# Supramarginal gyrus proteome of elderly versus juvenile female rhesus macaques

Supramarginal gyrus cortex from female rhesus macaques about three years old was compared with cortex from animals aged 23 to 27 years, using data-independent acquisition mass spectrometry. Because three-year-old macaques are not fully mature, the comparison spans late development as well as aging.

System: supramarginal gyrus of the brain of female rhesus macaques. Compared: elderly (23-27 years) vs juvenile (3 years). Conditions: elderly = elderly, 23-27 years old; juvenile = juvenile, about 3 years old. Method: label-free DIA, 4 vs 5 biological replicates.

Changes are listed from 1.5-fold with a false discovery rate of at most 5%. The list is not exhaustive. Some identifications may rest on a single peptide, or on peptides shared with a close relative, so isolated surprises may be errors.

Of 6200 proteins compared, 30 were higher and 65 lower in “elderly” than in “juvenile”.

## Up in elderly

| id | accession | description | fold | consistent replicates | q |
| --- | --- | --- | --- | --- | --- |
| HAPLN2 | F7FY38 | Hyaluronan and proteoglycan link protein 2 | 8.5x | 4/4 | 0.02 |
| DIAPH1 | F6S188 | Protein diaphanous homolog 1 | 5.8x | 4/4 | 0.03 |
| ITIH4 | A0A1D5QYD0 | Inter-alpha-trypsin inhibitor heavy chain 4 | 5.8x | 4/4 | 0.008 |
| PLEKHB1 | A0A1D5Q1E7 | Pleckstrin homology domain containing B1 | 4.1x | 4/4 | 0.02 |
| EGK_17808 | G7MYR8 | Aggrecan core protein | 3x | 4/4 | 0.02 |
| FKBP5 | G7MRT5 | peptidylprolyl isomerase | 2.8x | 4/4 | 0.01 |
| A0A1D5R999 | A0A1D5R999 |  | 2.7x | 4/4 | 0.03 |
| QDPR | F6TQR0 | Dihydropteridine reductase | 2.2x | 4/4 | 0.04 |
| ATL3 | H9FSM0 | Atlastin GTPase 3 | 2.2x | 4/4 | 0.04 |
| HSPB8 | F7HTN7 | Heat shock protein beta-8 | 2.1x | 4/4 | 0.04 |
| GOLGB1 | F7FS54 | Golgin B1 | 2x | 4/4 | 0.05 |
| ANXA4 | A0A1D5R5Q6 | Annexin | 1.9x | 4/4 | 0.02 |
| A0A1D5QNT8 | A0A1D5QNT8 |  | 1.8x | 4/4 | 0.05 |
| SORD | F6XVN0 | Sorbitol dehydrogenase | 1.8x | 4/4 | 0.03 |
| FAM81A | G7MXK3 | Family with sequence similarity 81 member A | 1.8x | 4/4 | 0.03 |
| A0A1D5R071 | A0A1D5R071 |  | 1.7x | 4/4 | 0.04 |
| PREPL | F6ZSA4 | Prolyl endopeptidase | 1.6x | 4/4 | 0.03 |
| EGFR | A0A1D5QLH2 | Receptor protein-tyrosine kinase | 1.6x | 4/4 | 0.04 |
| NCKIPSD | H9EVR9 | NCK interacting protein with SH3 domain | 1.6x | 4/4 | 0.05 |
| MCEE | A0A1D5Q5W4 | Methylmalonyl-CoA epimerase, mitochondrial | 1.6x | 4/4 | 0.04 |
| MCUR1 | F6Y5J0 | Mitochondrial calcium uniporter regulator 1 | 1.6x | 4/4 | 0.03 |
| SPART | F6YG32 | Spartin | 1.6x | 4/4 | 0.05 |
| A0A1D5Q761 | A0A1D5Q761 |  | 1.6x | 4/4 | 0.02 |
| A0A1D5RDD4 | A0A1D5RDD4 |  | 1.6x | 4/4 | 0.05 |
| CAVIN1 | G7NIL2 | Caveolae associated protein 1 | 1.5x | 4/4 | 0.04 |
| SOD2 | H9EUV0 | Superoxide dismutase | 1.5x | 4/4 | 0.04 |
| MECP2 | F7GKH5 | Methyl-CpG-binding protein 2 | 1.5x | 4/4 | 0.03 |
| PIR | F6S6S2 | Pirin | 1.5x | 4/4 | 0.05 |
| ATPAF1 | H9F4M9 | ATP synthase mitochondrial F1 complex assembly factor 1 isoform 1 | 1.5x | 4/4 | 0.04 |
| EGK_20134 | G7N1A7 | Serine protease HTRA1 | 1.5x | 4/4 | 0.03 |

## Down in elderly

| id | accession | protein name | fold | consistent replicates | q |
| --- | --- | --- | --- | --- | --- |
| A0A1D5QIQ3 | A0A1D5QIQ3 |  | 11x | 4/4 | 0.008 |
| NAV3 | F6URE3 | Neuron navigator 3 | 3.5x | 4/4 | 0.04 |
| NECTIN1 | G7NCL1 | Nectin-1 | 3.2x | 4/4 | 0.0001 |
| TPBG | F7CT46 | Trophoblast glycoprotein | 3.1x | 4/4 | 0.03 |
| A0A1D5RGJ9 | A0A1D5RGJ9 |  | 2.9x | 4/4 | 0.01 |
| NWD2 | F6SP30 | NACHT and WD repeat domain-containing protein 2 | 2.7x | 4/4 | 0.01 |
| MRPL34 | F6YJR8 | Large ribosomal subunit protein bL34m | 2.5x | 3/3 | 0.02 |
| TENM3 | A0A1D5QMW9 | Teneurin-3 | 2.4x | 4/4 | 0.04 |
| BEGAIN | I2CYR1 | Brain-enriched guanylate kinase-associated protein | 2.4x | 4/4 | 0.05 |
| PLPPR4 | F7HG58 | Phospholipid phosphatase-related protein type 4 | 2.3x | 4/4 | 0.04 |
| A0A1D5QYR0 | A0A1D5QYR0 |  | 2.1x | 4/4 | 0.03 |
| A0A1D5QTR5 | A0A1D5QTR5 |  | 2.1x | 4/4 | 0.02 |
| CXADR | F7FY16 | CXADR Ig-like cell adhesion molecule | 2x | 4/4 | 0.05 |
| EGK_08824 | G7NJ45 | Phosphoinositide phospholipase C | 2x | 4/4 | 0.04 |
| PLCH2 | F7GTZ8 | Phosphoinositide phospholipase C | 2x | 4/4 | 0.03 |
| PLCD3 | F7GU82 | Phosphoinositide phospholipase C | 2x | 4/4 | 0.03 |
| LYN | A0A1D5QVT2 | Tyrosine-protein kinase | 1.9x | 4/4 | 0.02 |
| EGK_10405 | G7NLE5 | V-set and transmembrane domain-containing protein 2B | 1.9x | 4/4 | 0.04 |
| CDH9 | F7GUW1 | Cadherin 9 | 1.9x | 4/4 | 0.03 |
| EGK_10092 | G7NKZ6 | Intercellular adhesion molecule 5 | 1.8x | 4/4 | 0.02 |
| EPN2 | F6WJE1 | Epsin 2 | 1.8x | 4/4 | 0.01 |
| EGK_15853 | G7MT85 | receptor protein-tyrosine kinase | 1.8x | 4/4 | 0.05 |
| GNB4 | F6ZIZ9 | G protein subunit beta 4 | 1.8x | 4/4 | 0.03 |
| A0A1D5RAI8 | A0A1D5RAI8 |  | 1.8x | 4/4 | 0.03 |
| A0A1D5R787 | A0A1D5R787 |  | 1.8x | 4/4 | 0.03 |
| A0A1D5R9B5 | A0A1D5R9B5 |  | 1.8x | 4/4 | 0.01 |
| NAV1 | A0A1D5QAQ3 | Neuron navigator 1 | 1.8x | 4/4 | 0.04 |
| EGK_18828 | G7MZ23 | Purine-rich element-binding protein gamma | 1.7x | 4/4 | 0.02 |
| A0A1D5Q108 | A0A1D5Q108 |  | 1.7x | 4/4 | 0.03 |
| SORBS2 | F6S7M6 | Sorbin and SH3 domain containing 2 | 1.7x | 4/4 | 0.02 |
| DCX | A0A1D5QRD9 | Doublecortin | 1.7x | 4/4 | 0.02 |
| PAK5 | F7FKL1 | non-specific serine/threonine protein kinase | 1.7x | 4/4 | 0.03 |
| CACNA1B | F7HMC6 | Voltage-dependent N-type calcium channel subunit alpha | 1.7x | 4/4 | 0.03 |
| ARPC5 | H9ETU5 | Actin-related protein 2/3 complex subunit 5 | 1.7x | 4/4 | 0.03 |
| FBXL16 | F7CPY3 | F-box/LRR-repeat protein 16 | 1.7x | 4/4 | 0.01 |
| CALB1 | G7MZQ9 | Calbindin | 1.7x | 4/4 | 0.02 |
| CRIP2 | H9FQ52 | Cysteine-rich protein 2 | 1.7x | 4/4 | 0.02 |
| ARHGEF2 | F7BYT9 | Rho guanine nucleotide exchange factor 2 | 1.7x | 4/4 | 0.01 |
| GOLT1B | A0A1D5R1M2 | Golgi transport 1B | 1.6x | 4/4 | 0.04 |
| CYP46A1 | H9F9I0 | Cholesterol 24-hydroxylase | 1.6x | 4/4 | 0.05 |
| A0A1D5R5S1 | A0A1D5R5S1 |  | 1.6x | 4/4 | 0.04 |
| CNTN3 | F7HRQ9 | Contactin 3 | 1.6x | 4/4 | 0.04 |
| CAMK1 | F7B069 | calcium/calmodulin-dependent protein kinase | 1.6x | 4/4 | 0.03 |
| PLXNA2 | F6RXZ3 | Plexin-A2 | 1.6x | 4/4 | 0.03 |
| CACNG3 | F7FN39 | Voltage-dependent calcium channel gamma-3 subunit | 1.6x | 4/4 | 0.03 |
| MTPN | F7H568 | Myotrophin | 1.6x | 4/4 | 0.03 |
| DCLK1 | F7CZB2 | Serine/threonine-protein kinase DCLK1 | 1.6x | 4/4 | 0.02 |
| F6VVF5 | F6VVF5 |  | 1.6x | 4/4 | 0.04 |
| CASP3 | H9G0F5 | Caspase-3 | 1.6x | 4/4 | 0.05 |
| CRMP1 | F7BMS3 | Dihydropyrimidinase-related protein 1 | 1.6x | 4/4 | 0.02 |
| F7GSN5 | F7GSN5 |  | 1.5x | 4/4 | 0.03 |
| LRRTM1 | F7A9X3 | Leucine rich repeat transmembrane neuronal 1 | 1.5x | 4/4 | 0.03 |
| SHISA7 | A0A1D5RL69 | Shisa family member 7 | 1.5x | 4/4 | 0.04 |
| PITPNM2 | F7AK07 | Phosphatidylinositol transfer protein membrane associated 2 | 1.5x | 4/4 | 0.03 |
| GRIN2B | F6T8S6 | Glutamate receptor | 1.5x | 4/4 | 0.03 |
| SHANK2 | F7BTS3 | SH3 and multiple ankyrin repeat domains 2 | 1.5x | 4/4 | 0.04 |
| EML4 | A0A1D5QMN8 | Echinoderm microtubule-associated protein-like 4 | 1.5x | 4/4 | 0.04 |
| PALM2AKAP2 | F7C0F7 | PALM2 and AKAP2 fusion | 1.5x | 4/4 | 0.03 |
| ERC2 | F7E3N0 | ELKS/RAB6-interacting/CAST family member 2 | 1.5x | 4/4 | 0.02 |
| CNTN4 | F7GQV0 | Contactin 4 | 1.5x | 4/4 | 0.05 |
| SCG5 | F7HSR5 | Neuroendocrine protein 7B2 | 1.5x | 4/4 | 0.04 |
| A0A1D5R084 | A0A1D5R084 |  | 1.5x | 4/4 | 0.02 |
| ARHGAP32 | F7GZP5 | Rho GTPase-activating protein 32 | 1.5x | 4/4 | 0.03 |
| MARK2 | H9FR04 | Serine/threonine-protein kinase MARK2 | 1.5x | 4/4 | 0.03 |
| F6PP78 | F6PP78 |  | 1.5x | 4/4 | 0.05 |

Perineuronal and perinodal matrix proteins (HAPLN2, aggrecan), the stress-responsive FKBP5 and mitochondrial SOD2 are higher in old cortex. Several neuronal growth and adhesion proteins, such as neuron navigators, nectin-1 and teneurin-3, and the calcium buffer calbindin, are lower. Young adults already carry much of the difference, so part of it reflects maturation.